**Prim2 (DNA primase large subunit), Mus musculus [P33610]**

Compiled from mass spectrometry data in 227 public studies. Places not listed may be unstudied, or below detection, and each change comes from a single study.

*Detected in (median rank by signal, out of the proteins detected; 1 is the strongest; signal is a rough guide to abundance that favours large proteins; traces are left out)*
bone marrow inflammatory monocytes | rank 780 of 6700 (1 study)
neural stem cells | rank 770 of 6000 (2 studies, 330 to 1200)
blood progenitor cells | rank 1300 of 8300 (1 study)
fetal liver HSPCs | rank 940 of 3800 (1 study)
MH22a cells | rank 1200 of 6300 (1 study)
blastocyst | rank 1000 of 4200 (1 study)
preMegE bone marrow progenitors | rank 1000 of 4200 (1 study)
Th2 cells | rank 1400 of 7200 (2 studies, 1200 to 1700)
bone marrow pro/pre-B cells | rank 1100 of 4200 (1 study)
preCFU-E bone marrow progenitors | rank 1200 of 4400 (1 study)
lymph node T cells | rank 1500 of 7000 (1 study)
E0771 cells | rank 1400 of 6000 (1 study)
CD8+ T cells | rank 1500 of 6700 (10 studies, middle half 1400 to 1600)
bone marrow | rank 1500 of 6200 (3 studies, 1400 to 2100)
thymus | rank 1800 of 7800 (3 studies, 1300 to 1800)
somites | rank 1700 of 7500 (1 study)
AML cells | rank 1500 of 5600 (1 study)
embryo | rank 1600 of 5700 (1 study)
gastruloids | rank 1500 of 5000 (1 study)
activated CD4+ T cells | rank 1500 of 4800 (1 study)
head | rank 1600 of 5800 (1 study)
spleen | rank 2000 of 8100 (7 studies, 1400 to 4900)
anterior presomitic mesoderm | rank 1900 of 7500 (1 study)
posterior presomitic mesoderm | rank 1900 of 7400 (1 study)
retinal progenitor cells | rank 1600 of 4700 (1 study)
MutuDC cells | rank 1800 of 6400 (1 study)
lung adenocarcinoma cells | rank 1700 of 5500 (1 study)
Hoxb8 progenitor cells | rank 1600 of 4800 (1 study)
CLU177 cells | rank 1500 of 4100 (1 study)
LLC cells | rank 1700 of 5500 (1 study)
bone marrow monocytes | rank 1500 of 4100 (1 study)
T-cell blasts | rank 1500 of 4100 (1 study)
lineage-negative bone marrow cells | rank 1500 of 4000 (1 study)
cytotoxic T cells | rank 2000 of 6600 (5 studies, 1700 to 2500)
T cells | rank 1900 of 6100 (3 studies, 1400 to 2800)
neuroblastoma tumor | rank 2300 of 8200 (2 studies)
J774A.1 cells | rank 2000 of 5900 (1 study)
B16-F10 cells | rank 2200 of 7400 (1 study)
Ba/F3 cells | rank 1800 of 4900 (3 studies, 1600 to 1900)
BMA3.1A7 cells | rank 2000 of 5500 (1 study)
LM3 cells | rank 2000 of 5800 (1 study)
neocortex | rank 1900 of 5100 (1 study)
Th17 cells | rank 2100 of 6000 (1 study)
LSK hematopoietic stem and progenitor cells | rank 1100 of 1500 (1 study)
pre-B cells | rank 1500 of 3000 (2 studies, 1400 to 1600)
embryonic stem cells | rank 2000 of 5000 (24 studies, middle half 1500 to 2300)
hematopoietic progenitor cells | rank 2300 of 6600 (1 study)
activated T cells | rank 1400 of 2300 (1 study)
muscle stem cells | rank 2400 of 6900 (1 study)
MPC3 cells | rank 1500 of 2500 (1 study)
muscle satellite cells | rank 1500 of 2700 (1 study)
activated splenocytes | rank 2100 of 5000 (1 study)
spermatocytes | rank 2500 of 7000 (1 study)
B16 cells | rank 2300 of 5600 (1 study)
Pfa1 cells | rank 1900 of 4100 (1 study)
BV-2 cells | rank 2400 of 6200 (3 studies, 2400 to 3100)
C2C12 cells | rank 2400 of 6100 (2 studies, 1800 to 3000)
pluripotent stem cells | rank 2600 of 7000 (1 study)
N9 microglia | rank 2500 of 6300 (1 study)
CGR8 cells | rank 2400 of 6000 (1 study)
NIH-3T3 cells | rank 2400 of 5700 (5 studies, 1500 to 2700)
embryo head | rank 2700 of 7400 (1 study)
CD4+ T cells | rank 2700 of 7100 (6 studies, 1700 to 5000)
ML-1 cells | rank 2700 of 7000 (1 study)
immortalized macrophages | rank 2300 of 4900 (1 study)
bEnd.3 cells | rank 2400 of 5600 (1 study)
NSC-34 cells | rank 2600 of 6300 (1 study)
pancreatic epithelial cells | rank 2400 of 5400 (1 study)
bone marrow-derived macrophages | rank 2800 of 7100 (4 studies, 2300 to 4400)
GT1-7 cells | rank 2000 of 3700 (1 study)
spinal cord neural stem cells | rank 2500 of 5400 (1 study)
MIN6 cells | rank 2500 of 5600 (2 studies, 2000 to 3100)
spermatogonia | rank 2600 of 5900 (2 studies, 2200 to 3000)
immortalized bone marrow-derived macrophages | rank 2500 of 5100 (3 studies, 2500 to 2900)
intestinal organoids | rank 2500 of 5300 (2 studies, 2400 to 2600)
preosteoclasts | rank 2600 of 5600 (1 study)
embryonic fibroblasts | rank 2800 of 6400 (19 studies, middle half 1900 to 3600)
Pfa1 embryonic fibroblasts | rank 1900 of 2800 (1 study)
RAW264.7 cells | rank 2600 of 5300 (3 studies, 1900 to 3500)
full-grown oocytes | rank 2100 of 3400 (1 study)
spinal cord macrophages | rank 3300 of 8400 (1 study)
MEF cells | rank 2600 of 5100 (1 study)
AML12 cells | rank 2700 of 5600 (2 studies, 2400 to 2900)
kidney medullary cells | rank 2300 of 4200 (1 study)
KPK cells | rank 2200 of 3700 (1 study)
oocytes | rank 2300 of 3900 (2 studies, 1300 to 3300)
fibroblasts | rank 3000 of 6400 (2 studies, 1500 to 4400)
embryonic cerebral cortex | rank 3000 of 6200 (2 studies, 2700 to 3300)
IMG microglial cells | rank 3400 of 7700 (2 studies, 3200 to 3600)
small cell lung cancer cells | rank 3000 of 5700 (1 study)
hepatoma cells | rank 3700 of 8600 (1 study)
colon epithelial cells | rank 3100 of 6200 (2 studies, 2300 to 4000)
spleen B cells | rank 3100 of 5900 (2 studies, 2800 to 3400)
blood myeloid cells | rank 3100 of 6000 (1 study)
bone marrow neutrophils | rank 2600 of 4200 (1 study)
natural killer cells | rank 2700 of 4600 (2 studies, 2400 to 3000)
Hepa 1-6 cells | rank 3200 of 6100 (2 studies, 2800 to 3600)
activated B cells | rank 3600 of 7800 (2 studies, 2700 to 4500)
mast cells | rank 3400 of 6600 (1 study)
colon | rank 3900 of 8800 (3 studies, 3400 to 5100)
lung tumor | rank 3000 of 5000 (2 studies, 2300 to 3600)
mIMCD-3 cells | rank 3000 of 5100 (2 studies, 2500 to 3500)
primary myoblasts | rank 3100 of 5000 (2 studies, 2800 to 3400)
Neuro-2a cells | rank 3700 of 7200 (2 studies, 2400 to 5100)
kidney | rank 3800 of 7500 (2 studies, 2600 to 5100)
pancreatic cancer cells | rank 3700 of 7100 (1 study)
mini-oocytes | rank 3500 of 6000 (1 study)
B cells | rank 3900 of 7200 (2 studies, 3000 to 4800)
spinal cord stem cell cultures | rank 4000 of 7700 (1 study)
small intestine | rank 3800 of 6900 (1 study)
pancreatic cancer organoids | rank 3300 of 5100 (1 study)
forearm bone | rank 3800 of 6400 (1 study)
testis | rank 4400 of 8400 (3 studies, 3900 to 4600)
iKras PDAC cells | rank 3400 of 5100 (1 study)
pelvis | rank 3800 of 6100 (1 study)
femur | rank 3900 of 6200 (1 study)
large intestine | rank 4400 of 7300 (1 study)
γδT17 cells | rank 4000 of 6100 (1 study)
round spermatids | rank 4400 of 7000 (1 study)
ovary | rank 4700 of 7900 (1 study)
liver | rank 5300 of 8600 (3 studies, 3400 to 6200)
microglia | rank 5000 of 7400 (1 study)

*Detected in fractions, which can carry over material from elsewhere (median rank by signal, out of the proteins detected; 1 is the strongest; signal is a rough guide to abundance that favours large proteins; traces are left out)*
embryonic fibroblasts, chromatin gradient fraction 4 | rank 320 of 1900 (1 study)
embryonic stem cells, chromatin | rank 980 of 5700 (2 studies, 740 to 1200)
epiblast stem cells, chromatin | rank 1000 of 4000 (1 study)
early differentiated embryonic stem cells, chromatin | rank 1100 of 4200 (1 study)
C2C12 cells, cytoplasm | rank 1500 of 6900 (1 study)
embryonic stem cells, nucleus | rank 1200 of 4200 (1 study)
bone marrow, cytoplasm | rank 1600 of 7300 (1 study)

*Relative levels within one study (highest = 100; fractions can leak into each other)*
thymus 100, spleen 23
BV-2 cells 100, microglia 3, cultured microglia 1
bone marrow 100, spleen 77, small intestine 39, large intestine 22, down to stomach 20
paw skin 100

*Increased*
LPS + IL-4 stimulation vs naive — primary B cells from mouse lymph nodes, activated in culture — 7.3x (n=3)
activated vs naive — primary B cells from mouse lymph nodes — 4.5x (n=3)
LPS and IL-4 (24 h) vs naive — CD19+ B cells sorted from lymph nodes of adult C57BL/6 mice — 2.7x (n=3)
anti-CD40 (40 h) vs naive — B cells purified from lymph nodes of adult C57BL/6 mice — 2.8x (n=3)
anti-CD40 + IL-4 (40 h) vs naive — B cells purified from lymph nodes of adult C57BL/6 mice — 7.3x (n=3)
anti-IgM (40 h) vs naive — B cells purified from lymph nodes of adult C57BL/6 mice — 10x (n=3)
anti-IgM + anti-CD40 (40 h) vs naive — B cells purified from lymph nodes of adult C57BL/6 mice — 9.9x (n=3); this study has 2 more such comparisons
blastocyst vs full-grown oocyte — blastocysts from C57BL/6J female x PWK/PhJ male mice, cultured in vitro from 8-cell embryos vs full-grown oocytes of C57BL/6J female mice — 7x (n=2)
4 weeks vs 1 week of age — brain of C57BL/6J mice — 1.5x (n=9)
T-cadherin siRNA vs control siRNA — C2C12 mouse myotubes — 1.6x (n=4)
CD3/CD28 stimulation for 48 h vs not stimulated, Foxk1 knockout — CD8+ T cells from wild-type mice — 5.7x (n=4)
mTOR inhibitor (24 h) vs untreated — mouse E14 embryonic stem cells — 1.8x (n=3)
mTOR inhibitor (48 h) vs untreated — mouse E14 embryonic stem cells — 1.9x (n=3)
extracellular lipid IVa vs extracellular Kdo2-lipid A (1 ng/mL, 24 h) — immortalized bone-marrow-derived macrophages from mice — 2.7x (n=3)
cerulein-induced acute pancreatitis vs sham — pancreas of mice — 2.2x (n=6)
round spermatids vs late diplotene spermatocytes — sorted male germ cells from mouse testis — 4.4x (n=3)
spared nerve injury vs sham surgery, 14 days after — sciatic nerve of 4-week-old female mice — quantified only in female 4w SNI d14 (n=5)

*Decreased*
Eif4a1 knockout vs wild type — splenic B cells from Cd23-cre mice activated for 24 h on CD40L-expressing feeder cells with IL-4 — 1.5x (n=3)
Myc knockout vs control — splenic follicular B cells from mice, sorted and activated in culture with anti-IgM and IL-4 for 24 h — 1.9x (n=3)
rapamycin vs no rapamycin, both with anti-IgM + anti-CD40 + IL-4 — primary B cells from mouse lymph nodes, activated in culture — 3.1x (n=3)
MYCi361 vs untreated, both activated — primary B cells from mouse lymph nodes — 2.1x (n=3)
Compound 27 Elovl1 inhibitor (5 days) vs vehicle — cytoplasmic fraction of bone marrow cells from INR leukemic mice co-cultured with bone marrow endothelial cells — 1.6x (n=3)
leukemia with heterozygous mutant IL7R vs control pro/pre-B cells — sorted CD45-intermediate B220-intermediate IgM-negative pro- and pre-B cell precursors from bone marrow of mice — 1.5x (n=3)
24 h starvation vs untreated — cultured Kras-driven mouse cancer cells (PMXS vector control line) — 1.5x (n=3)
Tmed10 knockout vs non-targeting control sgRNA — anti-CD3-activated CD8 T cells from spleens of OT-I/Cas9 mice, expanded in culture — 1.5x (n=6)
ZNG1 mutant vs wild type, both with Beng50 — cultured mouse cells with mutant ZNG1 vs cultured mouse cells with wild-type ZNG1 — 1.7x (n=4)
CYLD-deficient vs wild-type, day 3 of reprogramming — mouse embryonic fibroblasts and early iPSC colonies during reprogramming with Yamanaka factors — 1.8x (n=3)
day 4 neutrophils vs day 0 progenitors, control cells — neutrophils differentiated from mouse Hoxb8 cells for 4 days vs mouse Hoxb8 cell-derived progenitors, before differentiation — 4.2x (n=3)
differentiated enterocyte-like state (Wnt inhibition with IWP-2) vs crypt-like state (Wnt stimulation with CHIR99021) — mini-gut organoids grown from mouse Lgr5+ intestinal stem cells in Matrigel — 5x (n=3)
differentiated (Wnt inhibition, IWP-2) vs crypt-like (Wnt stimulation, CHIR99021) — mini-gut organoids grown in Matrigel from mouse Lgr5+ intestinal stem cells — 4.8x (n=3)
4 weeks vs 1 week of age — kidney of C57BL/6J mice — 1.5x (n=10)
postnatal day 1 vs embryonic day 15.5, wild type — whole lenses of postnatal day 1 C57BL/6J mice vs whole lenses of embryonic day 15.5 C57BL/6J mice — 1.7x (n=3)
Neisseria OMVs (50 µg/mL, 24 h) vs PBS — mouse macrophages in culture — 2.1x (n=3)
IL-4 vs untreated — cultured primary mouse mast cells — 1.6x (n=4)
IgE and IL-4 vs untreated — cultured primary mouse mast cells — 1.8x (n=4)
IgE and IL-33 vs untreated — cultured primary mouse mast cells — 1.6x (n=4)
IL-4 and IL-33 vs untreated — cultured primary mouse mast cells — 2.5x (n=4)
IgE, IL-4 and IL-33 vs untreated — cultured primary mouse mast cells — 2.4x (n=4)
osmotic stress (sucrose 450 mosm/L, 24 h) vs control medium, both mock transfected — mouse embryonic fibroblast (MEF) cells — 1.8x (n=5)
osmotic stress (sucrose 450 mosm/L, 24 h) vs control medium, both Bpgm knockdown — mouse embryonic fibroblast (MEF) cells — 1.7x (n=5)
E15.5 vs E14 — neocortex lysate of CD-1 mice — 2x (n=3)
P0 vs E17 — neocortex lysate of CD-1 mice — 3.5x (n=3)
valinomycin vs vehicle — mouse NIH-3T3 fibroblasts — 6.4x (n=3)
early pachytene vs zygotene spermatocytes — sorted male germ cells from mouse testis — 2.1x (n=3)
early diplotene vs late pachytene spermatocytes — sorted male germ cells from mouse testis — 5x (n=3)
4 weeks vs 1 week of age — spleen of C57BL/6J mice — 1.8x (n=10)
8 weeks vs 4 weeks of age — spleen of C57BL/6J mice — 1.7x (n=10)
hypoxia vs normoxia, wild type — murine T cells — 1.5x (n=4)

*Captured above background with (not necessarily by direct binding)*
EdU pulse vs DMSO control, harvested immediately — streptavidin pull-downs of EdU-labelled DNA-bound proteins from murine polyomavirus-infected C57 mouse embryonic fibroblasts — 16x (n=5)

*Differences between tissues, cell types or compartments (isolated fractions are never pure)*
pDC vs cDC1 — Mus musculus — 3.7x lower (n=4)
pDC vs cDC2 — Mus musculus — 3.1x lower (n=4)
exosomes vs parental cell lysate — Mus musculus T-cell blasts — 2.2x lower (n=3)
thymus vs spleen — Mus musculus — 3.9x higher (n=3)

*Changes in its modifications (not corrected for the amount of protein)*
T470 phosphorylation (P33610): JAK2 V617F vs wild-type JAK2, both untreated — mouse Ba/F3 pro-B cells expressing JAK2 — quantified only in V617F untreated (n=4)
T470 phosphorylation (P33610): EPO vs untreated, wild-type JAK2 — mouse Ba/F3 pro-B cells expressing JAK2 — quantified only in WT EPO (n=4)
T470 phosphorylation (P33610): ruxolitinib and EPO vs EPO alone, wild-type JAK2 — mouse Ba/F3 pro-B cells expressing JAK2 — 2.7x lower (n=4)